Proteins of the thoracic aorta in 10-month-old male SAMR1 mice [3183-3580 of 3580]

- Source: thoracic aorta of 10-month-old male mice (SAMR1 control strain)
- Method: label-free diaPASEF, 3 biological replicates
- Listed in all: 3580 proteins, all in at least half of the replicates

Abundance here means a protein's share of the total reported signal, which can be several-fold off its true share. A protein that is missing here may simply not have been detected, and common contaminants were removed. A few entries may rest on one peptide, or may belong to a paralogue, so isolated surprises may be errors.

gene_name	name	abundance (ppm)	found_in
Nfs1	Cysteine desulfurase	3.1	3/3
Lrch1	Leucine-rich repeat and calponin homology domain-containing protein 1	3.1	3/3
Ppp2r5e	Serine/threonine-protein phosphatase 2A 56 kDa regulatory subunit epsilon isoform	3.1	3/3
Alpl	Alkaline phosphatase, tissue-nonspecific isozyme	3.1	3/3
Sf3b6	Splicing factor 3B subunit 6	3.1	3/3
Hacl1	2-hydroxyacyl-CoA lyase 1	3.1	3/3
Pcsk1n	ProSAAS	3.1	3/3
Abca8b	ABC-type organic anion transporter ABCA8B	3	3/3
Lactb	Serine beta-lactamase-like protein LACTB, mitochondrial	3	3/3
Sec24a	Protein transport protein Sec24A	3	3/3
Ccs	Copper chaperone for superoxide dismutase	3	3/3
Nup54	Nuclear pore complex protein Nup54	3	3/3
Poldip2	Polymerase delta-interacting protein 2	3	3/3
Dus3l	tRNA-dihydrouridine(47) synthase [NAD(P)(+)]-like	3	3/3
Fkbp8	Peptidyl-prolyl cis-trans isomerase FKBP8	3	3/3
Cfap36	Cilia- and flagella-associated protein 36	3	3/3
Dnajb5	DnaJ homolog subfamily B member 5	3	3/3
Palmd	Palmdelphin	3	3/3
Supt5h	Transcription elongation factor SPT5	3	3/3
Rbp7	Retinoid-binding protein 7	3	3/3
Aldh1b1	Aldehyde dehydrogenase X, mitochondrial	3	3/3
Nadk2	NAD kinase 2, mitochondrial	3	3/3
Asap1	Arf-GAP with SH3 domain, ANK repeat and PH domain-containing protein 1	3	3/3
Ipo4	Importin-4	3	3/3
Cnot1	CCR4-NOT transcription complex subunit 1	3	3/3
Afap1	Actin filament-associated protein 1	3	3/3
Lsm12	Protein LSM12	3	3/3
Rufy1	RUN and FYVE domain-containing protein 1	3	3/3
Ctdsp1	Carboxy-terminal domain RNA polymerase II polypeptide A small phosphatase 1	2.9	3/3
C1qtnf2	Complement C1q tumor necrosis factor-related protein 2	2.9	3/3
Casp8	Caspase-8	2.9	3/3
Prpf40a	Pre-mRNA-processing factor 40 homolog A	2.9	3/3
Folh1	Glutamate carboxypeptidase 2	2.9	3/3
Mlf2	Myeloid leukemia factor 2	2.9	3/3
Nipsnap1	Protein NipSnap homolog 1	2.9	3/3
Hacd3	Very-long-chain (3R)-3-hydroxyacyl-CoA dehydratase 3	2.9	3/3
Hypk	Huntingtin-interacting protein K	2.9	3/3
Dpp7	Dipeptidyl peptidase 2	2.9	3/3
Cd82	CD82 antigen	2.9	3/3
Cyp27a1	Sterol 26-hydroxylase, mitochondrial	2.9	3/3
Nos3	Nitric oxide synthase 3	2.9	3/3
P3h1	Prolyl 3-hydroxylase 1	2.9	3/3
Gatad2a	Transcriptional repressor p66 alpha	2.9	3/3
Drap1	Dr1-associated corepressor	2.9	3/3
Ik	Protein Red	2.8	3/3
Papss1	Bifunctional 3'-phosphoadenosine 5'-phosphosulfate synthase 1	2.8	3/3
Cask	Peripheral plasma membrane protein CASK	2.8	3/3
Dmac2l	ATP synthase subunit s, mitochondrial	2.8	3/3
Tex264	Testis-expressed protein 264 homolog	2.8	3/3
Nup58	Nucleoporin p58/p45	2.8	3/3
Slc30a1	Proton-coupled zinc antiporter SLC30A1	2.8	3/3
Rftn2	Raftlin-2	2.8	3/3
Ube4a	Ubiquitin conjugation factor E4 A	2.8	3/3
Lgmn	Legumain	2.8	3/3
Mia2	Melanoma inhibitory activity protein 2	2.8	3/3
Thyn1	Thymocyte nuclear protein 1	2.8	3/3
Trappc12	Trafficking protein particle complex subunit 12	2.8	3/3
Itsn2	Intersectin-2	2.8	3/3
Pter	N-acetyltaurine hydrolase	2.8	3/3
Crls1	Cardiolipin synthase (CMP-forming)	2.8	3/3
Pars2	Probable proline--tRNA ligase, mitochondrial	2.8	3/3
Cuta	Protein CutA	2.8	3/3
Mrpl15	Large ribosomal subunit protein uL15m	2.8	3/3
Ndufaf4	NADH dehydrogenase [ubiquinone] 1 alpha subcomplex assembly factor 4	2.8	3/3
Isg20	Interferon-stimulated gene 20 kDa protein	2.7	3/3
Cmas	N-acylneuraminate cytidylyltransferase	2.7	3/3
Nfyc	Nuclear transcription factor Y subunit gamma	2.7	3/3
Wdr5	WD repeat-containing protein 5	2.7	3/3
Ccdc9	Coiled-coil domain-containing protein 9	2.7	3/3
Cpne2	Copine-2	2.7	3/3
Tap1	Antigen peptide transporter 1	2.7	3/3
Gja1	Gap junction alpha-1 protein	2.7	3/3
Slirp	SRA stem-loop-interacting RNA-binding protein, mitochondrial	2.7	3/3
Kif13a	Kinesin-like protein KIF13A	2.7	3/3
Svs3a	Seminal vesicle secretory protein 3A	2.7	3/3
Fxyd6	FXYD domain-containing ion transport regulator 6	2.7	3/3
Sphk2	Sphingosine kinase 2	2.7	3/3
Dok1	Docking protein 1	2.7	3/3
Cilp	Cartilage intermediate layer protein 1	2.7	3/3
Ppih	Peptidyl-prolyl cis-trans isomerase H	2.7	3/3
Aqp7	Aquaporin-7	2.7	3/3
Coro2b	Coronin-2B	2.7	3/3
Npr3	Atrial natriuretic peptide receptor 3	2.6	3/3
Ddc	Aromatic-L-amino-acid decarboxylase	2.6	3/3
Tbcel	Tubulin-specific chaperone cofactor E-like protein	2.6	3/3
Ddhd2	Triacylglycerol hydrolase DDHD2	2.6	3/3
Sh3bgrl2	SH3 domain-binding glutamic acid-rich-like protein 2	2.6	3/3
D17h6s53e	Uncharacterized protein C6orf47 homolog	2.6	3/3
Pnpla8	Calcium-independent phospholipase A2-gamma	2.6	3/3
Ahctf1	Protein ELYS	2.6	3/3
Speg	Striated muscle-specific serine/threonine-protein kinase	2.6	3/3
Tbrg4	FAST kinase domain-containing protein 4	2.6	3/3
Kirrel1	Kin of IRRE-like protein 1	2.6	3/3
Unc13d	Protein unc-13 homolog D	2.6	3/3
S100b	Protein S100-B	2.6	3/3
Abhd12	Lysophosphatidylserine lipase ABHD12	2.6	3/3
Tbl1xr1	F-box-like/WD repeat-containing protein TBL1XR1	2.6	3/3
Mpdu1	Mannose-P-dolichol utilization defect 1 protein	2.5	3/3
Rasl12	Ras-like protein family member 12	2.5	3/3
Macf1	Microtubule-actin cross-linking factor 1, isoforms 1/2/3/4	2.5	3/3
Lipt1	Lipoyl amidotransferase LIPT1, mitochondrial	2.5	3/3
Cul4a	Cullin-4A	2.5	3/3
Sh3kbp1	SH3 domain-containing kinase-binding protein 1	2.5	3/3
Vps45	Vacuolar protein sorting-associated protein 45	2.5	3/3
Slc8a1	Sodium/calcium exchanger 1	2.5	3/3
Eny2	Transcription and mRNA export factor ENY2	2.5	3/3
Rpl37a	Large ribosomal subunit protein eL43	2.5	3/3
Fuca1	Tissue alpha-L-fucosidase	2.5	3/3
Trmt10c	tRNA methyltransferase 10 homolog C	2.5	3/3
Impa2	Inositol monophosphatase 2	2.5	3/3
Aup1	Lipid droplet-regulating VLDL assembly factor AUP1	2.5	3/3
Gigyf2	GRB10-interacting GYF protein 2	2.5	3/3
Marcksl1	MARCKS-related protein	2.4	3/3
Exosc5	Exosome complex component RRP46	2.4	3/3
Pdzd11	PDZ domain-containing protein 11	2.4	3/3
Tbxas1	Thromboxane-A synthase	2.4	3/3
Actr10	Actin-related protein 10	2.4	3/3
Gusb	Beta-glucuronidase	2.4	3/3
Gstm7	Glutathione S-transferase Mu 7	2.4	3/3
Sdf4	45 kDa calcium-binding protein	2.4	3/3
Tbc1d5	TBC1 domain family member 5	2.4	3/3
Ptbp2	Polypyrimidine tract-binding protein 2	2.4	3/3
Srrm2	Serine/arginine repetitive matrix protein 2	2.4	3/3
Dmgdh	Dimethylglycine dehydrogenase, mitochondrial	2.4	3/3
Apobec2	C->U-editing enzyme APOBEC-2	2.4	3/3
Itga2	Integrin alpha-2	2.4	3/3
Pcbd1	Pterin-4-alpha-carbinolamine dehydratase	2.4	3/3
Dpysl5	Dihydropyrimidinase-related protein 5	2.4	3/3
Mad2l1	Mitotic spindle assembly checkpoint protein MAD2A	2.4	3/3
Cd209b	CD209 antigen-like protein B	2.4	3/3
Cdc42bpg	Serine/threonine-protein kinase MRCK gamma	2.4	3/3
Ccdc51	Mitochondrial potassium channel	2.4	3/3
Ddx47	Probable ATP-dependent RNA helicase DDX47	2.4	3/3
Tmem63a	Mechanosensitive cation channel TMEM63A	2.4	3/3
Arih2	E3 ubiquitin-protein ligase ARIH2	2.4	3/3
Myoz2	Myozenin-2	2.3	3/3
Hikeshi	Protein Hikeshi	2.3	3/3
Aox1	Aldehyde oxidase 1	2.3	3/3
Tprg1l	Tumor protein p63-regulated gene 1-like protein	2.3	3/3
Fut11	GDP-fucose protein O-fucosyltransferase 4	2.3	3/3
Ada	Adenosine deaminase	2.3	3/3
Nop56	Nucleolar protein 56	2.3	3/3
Clptm1	Putative lipid scramblase CLPTM1	2.3	3/3
Itm2c	Integral membrane protein 2C	2.3	3/3
Ddah1	N(G),N(G)-dimethylarginine dimethylaminohydrolase 1	2.3	3/3
C1qtnf7	Complement C1q tumor necrosis factor-related protein 7	2.3	3/3
Irgm1	Immunity-related GTPase family M protein 1	2.3	3/3
Hgd	Homogentisate 1,2-dioxygenase	2.3	3/3
Gns	N-acetylglucosamine-6-sulfatase	2.3	3/3
Dgat1	Diacylglycerol O-acyltransferase 1	2.3	3/3
Itpk1	Inositol-tetrakisphosphate 1-kinase	2.2	3/3
Hdhd5	Haloacid dehalogenase-like hydrolase domain-containing 5	2.2	3/3
Uap1	UDP-N-acetylhexosamine pyrophosphorylase	2.2	3/3
Ehhadh	Peroxisomal bifunctional enzyme	2.2	3/3
Arfgap1	ADP-ribosylation factor GTPase-activating protein 1	2.2	3/3
Mtrex	Exosome RNA helicase MTR4	2.2	3/3
Negr1	Neuronal growth regulator 1	2.2	3/3
Gfm2	Ribosome-releasing factor 2, mitochondrial	2.2	3/3
Abhd6	Monoacylglycerol lipase ABHD6	2.2	3/3
Arsa	Arylsulfatase A	2.2	3/3
Glyat	Glycine N-acyltransferase	2.2	3/3
Nup35	Nucleoporin NUP35	2.2	3/3
Lect2	Leukocyte cell-derived chemotaxin-2	2.2	3/3
Ralbp1	RalA-binding protein 1	2.1	3/3
Ptprm	Receptor-type tyrosine-protein phosphatase mu	2.1	3/3
Mpi	Mannose-6-phosphate isomerase	2.1	3/3
Krtcap2	Dolichyl-diphosphooligosaccharide--protein glycosyltransferase subunit KCP2	2.1	3/3
Abhd5	1-acylglycerol-3-phosphate O-acyltransferase ABHD5	2.1	3/3
Cops7b	COP9 signalosome complex subunit 7b	2.1	3/3
Fam98a	Protein FAM98A	2.1	3/3
Armc8	Armadillo repeat-containing protein 8	2.1	3/3
Ptpn6	Tyrosine-protein phosphatase non-receptor type 6	2.1	3/3
Nmi	N-myc-interactor	2.1	3/3
Nop58	Nucleolar protein 58	2.1	3/3
Klk1b16	Kallikrein 1-related peptidase b16	2.1	3/3
Cdh11	Cadherin-11	2	3/3
Sp100	Nuclear autoantigen Sp-100	2	3/3
Snap47	Synaptosomal-associated protein 47	2	3/3
Mon2	Protein MON2 homolog	2	3/3
Erbin	Erbin	2	3/3
Atxn2	Ataxin-2	2	3/3
Ggps1	Geranylgeranyl pyrophosphate synthase	2	3/3
Micu3	Calcium uptake protein 3, mitochondrial	2	3/3
Hddc2	5'-deoxynucleotidase HDDC2	2	3/3
Pdgfra	Platelet-derived growth factor receptor alpha	2	3/3
Pnpla2	Patatin-like phospholipase domain-containing protein 2	2	3/3
Hsd11b1	11-beta-hydroxysteroid dehydrogenase 1	2	3/3
Rab3gap2	Rab3 GTPase-activating protein non-catalytic subunit	2	3/3
Clic5	Chloride intracellular channel protein 5	2	3/3
Ptcd3	Small ribosomal subunit protein mS39	2	3/3
Cand2	Cullin-associated NEDD8-dissociated protein 2	2	3/3
Prkca	Protein kinase C alpha type	2	3/3
Arf2	ADP-ribosylation factor 2	2	3/3
Plbd1	Phospholipase B-like 1	2	3/3
Ldah	Lipid droplet-associated hydrolase	2	3/3
Gap43	Neuromodulin	2	3/3
Bzw2	eIF5-mimic protein 1	2	3/3
Ctsl	Procathepsin L	2	3/3
Ryr1	Ryanodine receptor 1	1.9	3/3
Dbh	Dopamine beta-hydroxylase	1.9	3/3
Amdhd2	N-acetylglucosamine-6-phosphate deacetylase	1.9	3/3
Hdac6	Protein deacetylase HDAC6	1.9	3/3
Prodh	Proline dehydrogenase 1, mitochondrial	1.9	3/3
Dcakd	Dephospho-CoA kinase domain-containing protein	1.9	3/3
Prpf4	U4/U6 small nuclear ribonucleoprotein Prp4	1.9	3/3
Tceal3	Transcription elongation factor A protein-like 3	1.9	3/3
Smpdl3a	Cyclic GMP-AMP phosphodiesterase SMPDL3A	1.9	3/3
Ppl	Periplakin	1.9	3/3
Ftcd	Formimidoyltransferase-cyclodeaminase	1.9	3/3
Exog	Nuclease EXOG, mitochondrial	1.9	3/3
Surf4	Surfeit locus protein 4	1.9	3/3
Mif4gd	MIF4G domain-containing protein	1.9	3/3
Ctc1	CST complex subunit CTC1	1.9	3/3
Mrc2	C-type mannose receptor 2	1.9	3/3
Sfxn5	Sideroflexin-5	1.9	3/3
Plcg2	1-phosphatidylinositol 4,5-bisphosphate phosphodiesterase gamma-2	1.9	3/3
Ear2/Ear1	Eosinophil cationic protein 2	1.9	3/3
Fxr2	RNA-binding protein FXR2	1.8	3/3
Upf2	Regulator of nonsense transcripts 2	1.8	3/3
Arsb	Arylsulfatase B	1.8	3/3
Alox15	Polyunsaturated fatty acid lipoxygenase ALOX15	1.8	3/3
Fyb1	FYN-binding protein 1	1.8	3/3
Mospd2	Motile sperm domain-containing protein 2	1.8	3/3
Polr2a	DNA-directed RNA polymerase II subunit RPB1	1.8	3/3
Ptpn1	Tyrosine-protein phosphatase non-receptor type 1	1.8	3/3
Galnt1	Polypeptide N-acetylgalactosaminyltransferase 1	1.8	3/3
Mrps24	Small ribosomal subunit protein uS3m	1.8	3/3
Mtif2	Translation initiation factor IF-2, mitochondrial	1.8	3/3
Stx16	Syntaxin-16	1.8	3/3
Rnmt	mRNA cap guanine-N(7) methyltransferase	1.8	3/3
Csf1r	Macrophage colony-stimulating factor 1 receptor	1.8	3/3
Mrrf	Ribosome-recycling factor, mitochondrial	1.7	3/3
Lpin1	Phosphatidate phosphatase LPIN1	1.7	3/3
Syn1	Synapsin-1	1.7	3/3
Psat1	Phosphoserine aminotransferase	1.7	3/3
Rpl36a	Large ribosomal subunit protein eL42	1.7	3/3
Sigirr	Single Ig IL-1-related receptor	1.7	3/3
Map4k5	Mitogen-activated protein kinase kinase kinase kinase 5	1.7	3/3
Dis3	Exosome complex exonuclease RRP44	1.7	3/3
Chl1	Neural cell adhesion molecule L1-like protein	1.7	3/3
Mrps21	Small ribosomal subunit protein bS21m	1.7	3/3
Scaf8/Scaf4	SR-related and CTD-associated factor 8	1.7	3/3
Hspa13	Heat shock 70 kDa protein 13	1.7	3/3
Nif3l1	NIF3-like protein 1	1.7	3/3
Klhl41	Kelch-like protein 41	1.7	3/3
Jup	Junction plakoglobin	1.7	3/3
Prmt3	Protein arginine N-methyltransferase 3	1.7	3/3
Enoph1	Enolase-phosphatase E1	1.7	3/3
Dph7	Diphthine methyltransferase	1.7	3/3
Mrpl58	Large ribosomal subunit protein mL62	1.7	3/3
Ebp	3-beta-hydroxysteroid-Delta(8),Delta(7)-isomerase	1.6	3/3
Lgals12	Galectin-12	1.6	3/3
Prx	Periaxin	1.6	3/3
Hccs	Holocytochrome c-type synthase	1.6	3/3
Mpp7	MAGUK p55 subfamily member 7	1.6	3/3
Klhl21	Kelch-like protein 21	1.6	3/3
Ttc28	Tetratricopeptide repeat protein 28	1.6	3/3
Yy1	Transcriptional repressor protein YY1	1.6	3/3
Lsp1	Lymphocyte-specific protein 1	1.6	3/3
Kpna6	Importin subunit alpha-7	1.6	3/3
Krt18	Keratin, type I cytoskeletal 18	1.6	3/3
Itgam	Integrin alpha-M	1.6	3/3
Srp14	Signal recognition particle 14 kDa protein	1.5	3/3
Elp1	Elongator complex protein 1	1.5	3/3
Lman2l	VIP36-like protein	1.5	3/3
Erlec1	Endoplasmic reticulum lectin 1	1.5	3/3
Myom3	Myomesin-3	1.5	3/3
Rab11a	Ras-related protein Rab-11A	1.5	3/3
Sestd1	SEC14 domain and spectrin repeat-containing protein 1	1.5	3/3
Fam114a2	Protein FAM114A2	1.5	3/3
Ctps2	CTP synthase 2	1.5	3/3
Atp6v1d	V-type proton ATPase subunit D	1.5	3/3
Tuba8	Tubulin alpha-8 chain	1.5	3/3
Wdr7	WD repeat-containing protein 7	1.5	3/3
Aarsd1	Alanyl-tRNA editing protein Aarsd1	1.5	3/3
Cth	Cystathionine gamma-lyase	1.5	3/3
Slc27a2	Long-chain fatty acid transport protein 2	1.5	3/3
Rab3d	Ras-related protein Rab-3D	1.5	3/3
Aldh8a1	2-aminomuconic semialdehyde dehydrogenase	1.4	3/3
Cyp2d26	Cytochrome P450 2D26	1.4	3/3
Ppp2r1b	Serine/threonine-protein phosphatase 2A 65 kDa regulatory subunit A beta isoform	1.4	3/3
Trio	Triple functional domain protein	1.4	3/3
Washc5	WASH complex subunit 5	1.4	3/3
Osbpl5	Oxysterol-binding protein-related protein 5	1.4	3/3
Pml	Protein PML	1.4	3/3
Pah	Phenylalanine-4-hydroxylase	1.4	3/3
Sars2	Serine--tRNA ligase, mitochondrial	1.4	3/3
Glyr1	Cytokine-like nuclear factor N-PAC	1.4	3/3
Cadm4	Cell adhesion molecule 4	1.4	3/3
Tomm20	Mitochondrial import receptor subunit TOM20 homolog	1.4	3/3
Zpr1	Zinc finger protein ZPR1	1.4	3/3
Mrps27	Small ribosomal subunit protein mS27	1.4	3/3
Srsf6	Serine/arginine-rich splicing factor 6	1.4	3/3
Gale	UDP-glucose 4-epimerase	1.4	3/3
Commd9	COMM domain-containing protein 9	1.4	3/3
Mcat	Malonyl-CoA-acyl carrier protein transacylase, mitochondrial	1.3	3/3
Flad1	FAD synthase	1.3	3/3
Uba3	NEDD8-activating enzyme E1 catalytic subunit	1.3	3/3
Gpt2	Alanine aminotransferase 2	1.3	3/3
Lonp2	Lon protease homolog 2, peroxisomal	1.3	3/3
Fkbp11	Peptidyl-prolyl cis-trans isomerase FKBP11	1.3	3/3
Dnajb1	DnaJ homolog subfamily B member 1	1.3	3/3
Relch	RAB11-binding protein RELCH	1.3	3/3
Rsl1d1	Ribosomal L1 domain-containing protein 1	1.3	3/3
Q3UPC7	Uncharacterized protein KIAA0825 homolog	1.3	3/3
Cyp2c40	Cytochrome P450 2C40	1.3	3/3
Sephs2	Selenide, water dikinase 2	1.3	3/3
Serpina3g	Serine protease inhibitor A3G	1.2	3/3
Pnkp	Bifunctional polynucleotide phosphatase/kinase	1.2	3/3
Sin3a	Paired amphipathic helix protein Sin3a	1.2	3/3
Cdkn2c	Cyclin-dependent kinase 4 inhibitor C	1.2	3/3
Ca4	Carbonic anhydrase 4	1.2	3/3
Umps	Uridine 5'-monophosphate synthase	1.2	3/3
Slc9a1	Sodium/hydrogen exchanger 1	1.2	3/3
Tor1aip2	Torsin-1A-interacting protein 2	1.2	3/3
Retn	Resistin	1.2	3/3
Mup2	Major urinary protein 2	1.2	3/3
Fhod1	FH1/FH2 domain-containing protein 1	1.2	3/3
Dpyd	Dihydropyrimidine dehydrogenase [NADP(+)]	1.2	3/3
Aldh1a2	Retinal dehydrogenase 2	1.2	3/3
Rasgrp2	RAS guanyl-releasing protein 2	1.2	3/3
Ccdc93	Coiled-coil domain-containing protein 93	1.1	3/3
Gp6	Platelet glycoprotein VI	1.1	3/3
Phkb	Phosphorylase b kinase regulatory subunit beta	1.1	3/3
H2-Aa	H-2 class II histocompatibility antigen, A-S alpha chain	1.1	3/3
Trappc9	Trafficking protein particle complex subunit 9	1.1	3/3
Ablim3	Actin-binding LIM protein 3	1.1	3/3
Slc25a32	Solute carrier family 25 member 32	1.1	3/3
Uroc1	Urocanate hydratase	1.1	3/3
Suco	SUN domain-containing ossification factor	1.1	3/3
Gfpt1	Glutamine--fructose-6-phosphate aminotransferase [isomerizing] 1	1.1	3/3
Galnt16	Polypeptide N-acetylgalactosaminyltransferase 16	1.1	3/3
Fndc3a	Fibronectin type-III domain-containing protein 3A	1.1	3/3
Snap25	Synaptosomal-associated protein 25	1.1	3/3
Slc36a2	Proton-coupled amino acid transporter 2	1.1	3/3
Cntn1	Contactin-1	1.1	3/3
Ptprs	Receptor-type tyrosine-protein phosphatase S	1	3/3
Ugt1a1	UDP-glucuronosyltransferase 1A1	1	3/3
Krt7	Keratin, type II cytoskeletal 7	1	3/3
Mrpl14	Large ribosomal subunit protein uL14m	1	3/3
Bpnt2	Golgi-resident adenosine 3',5'-bisphosphate 3'-phosphatase	1	3/3
Tnpo2	Transportin-2	1	3/3
Mrpl21	Large ribosomal subunit protein bL21m	1	3/3
Map2	Microtubule-associated protein 2	1	3/3
Mttp	Microsomal triglyceride transfer protein large subunit	0.99	3/3
Tmbim6	Bax inhibitor 1	0.99	3/3
Mapk8ip3	C-Jun-amino-terminal kinase-interacting protein 3	0.99	3/3
Ryr2	Ryanodine receptor 2	0.99	3/3
Gpam	Glycerol-3-phosphate acyltransferase 1, mitochondrial	0.99	3/3
Stxbp2	Syntaxin-binding protein 2	0.99	3/3
Mybpc3	Myosin-binding protein C, cardiac-type	0.98	3/3
Uevld	Ubiquitin-conjugating enzyme E2 variant 3	0.97	3/3
Ccdc134	Coiled-coil domain-containing protein 134	0.97	3/3
Babam1	BRISC and BRCA1-A complex member 1	0.97	3/3
Arhgap35	Rho GTPase-activating protein 35	0.96	3/3
Paox	Peroxisomal N(1)-acetyl-spermine/spermidine oxidase	0.94	3/3
Ctrb1	Chymotrypsinogen B	0.93	3/3
Pex3	Peroxisomal biogenesis factor 3	0.93	3/3
Chtop	Chromatin target of PRMT1 protein	0.93	2/3
Svs4	Seminal vesicle secretory protein 4	0.93	3/3
Eva1c	Protein eva-1 homolog C	0.93	3/3
Nudt7	Peroxisomal coenzyme A diphosphatase NUDT7	0.93	3/3
Asns	Asparagine synthetase [glutamine-hydrolyzing]	0.93	3/3
Wdr47	WD repeat-containing protein 47	0.91	3/3
Klk1b1	Kallikrein 1-related peptidase b1	0.9	3/3
Mfap1a/Mfap1b	Microfibrillar-associated protein 1A	0.89	3/3
Stambp	STAM-binding protein	0.88	3/3
Jpt1	Jupiter microtubule associated homolog 1	0.88	3/3
Septin3	Neuronal-specific septin-3	0.86	3/3
P01675	Ig kappa chain V-VI region XRPC 44	0.85	3/3
Zhx3	Zinc fingers and homeoboxes protein 3	0.85	3/3
Sult2a1	Sulfotransferase 2A1	0.84	3/3
Txlna	Alpha-taxilin	0.83	3/3
Copz2	Coatomer subunit zeta-2	0.81	3/3
Rgs10	Regulator of G-protein signaling 10	0.81	3/3
Nub1	NEDD8 ultimate buster 1	0.8	3/3
Arhgef6	Rho guanine nucleotide exchange factor 6	0.79	3/3
Nox4	NADPH oxidase 4	0.79	3/3
Nubpl	Iron-sulfur cluster transfer protein NUBPL	0.77	3/3
Washc2	WASH complex subunit 2	0.76	3/3
Ric8a	Chaperone Ric-8A	0.76	3/3
Tom1l1	TOM1-like protein 1	0.74	3/3
Cyp3a41a	Cytochrome P450 3A41	0.74	3/3
Cnot10	CCR4-NOT transcription complex subunit 10	0.74	3/3
Kctd19	BTB/POZ domain-containing protein KCTD19	0.7	3/3
Timm10b	Mitochondrial import inner membrane translocase subunit Tim10 B	0.69	3/3
Bcr	Breakpoint cluster region protein	0.68	3/3
Szrd1	SUZ RNA-binding domain-containing	0.67	3/3
Cmc1	COX assembly mitochondrial protein homolog	0.65	3/3
Dtd2	D-aminoacyl-tRNA deacylase 2	0.64	3/3
Pdpk1	3-phosphoinositide-dependent protein kinase 1	0.64	3/3
F11r	Junctional adhesion molecule A	0.63	3/3
Tmcc3	Transmembrane and coiled-coil domain protein 3	0.61	3/3
Gas7	Growth arrest-specific protein 7	0.61	3/3
Qprt	Nicotinate-nucleotide pyrophosphorylase [carboxylating]	0.61	3/3
Fads3	Fatty acid desaturase 3	0.57	2/3
Dhcr7	7-dehydrocholesterol reductase	0.57	3/3
Magoh/Magohb	Protein mago nashi homolog	0.41	3/3